**Zfp629 (Zinc finger protein 629) in Rattus norvegicus [D3ZJW5]**

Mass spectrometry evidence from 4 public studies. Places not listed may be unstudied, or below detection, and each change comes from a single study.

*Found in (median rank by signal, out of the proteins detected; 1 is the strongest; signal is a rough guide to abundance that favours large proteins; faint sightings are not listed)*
testis [#3400 of 5600 (1 study)]
heart [#4100 of 6700 (1 study)]
INS-1E cells [#6000 of 10000 (1 study)]
neurointermediate lobe of pituitary [#5400 of 7800 (1 study)]

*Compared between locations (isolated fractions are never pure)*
nucleus vs total lysate [Rattus norvegicus INS-1E cells]: 2.3x higher (n=3)